**GPX7, Glutathione peroxidase in Sus scrofa**

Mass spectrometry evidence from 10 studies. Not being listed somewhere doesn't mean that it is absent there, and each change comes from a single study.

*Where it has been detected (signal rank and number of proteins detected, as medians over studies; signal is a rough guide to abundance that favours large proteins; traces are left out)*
- granulosa cells: rank 800 of 3100 (1 study)
- airway leukocytes: rank 790 of 2400 (1 study)
- longissimus dorsi muscle: rank 1900 of 5100 (1 study)
- breast: rank 1300 of 2200 (1 study)
- endometrium: rank 2100 of 5100 (1 study)
- pancreas: rank 2500 of 6500 (2 studies, 1000 to 3900)
- liver: rank 2300 of 5600 (1 study)
- skeletal muscle: rank 1900 of 3000 (1 study)
- lung: rank 2200 of 4200 (2 studies, 1500 to 2900)

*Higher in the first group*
- Duchenne muscular dystrophy model (DMD exon 52 deletion) vs wild type — skeletal muscle (tibialis cranialis) of 3.5-month-old pigs — 1.8× (n=3)

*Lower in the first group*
- 6 months vs 0 months old, large-body Lijiang pigs — longissimus dorsi muscle of large-body Lijiang pigs — 2.6× (n=3)
- 6 months vs 0 months old, small-body Lijiang pigs — longissimus dorsi muscle of small-body Lijiang pigs — 3.4× (n=3)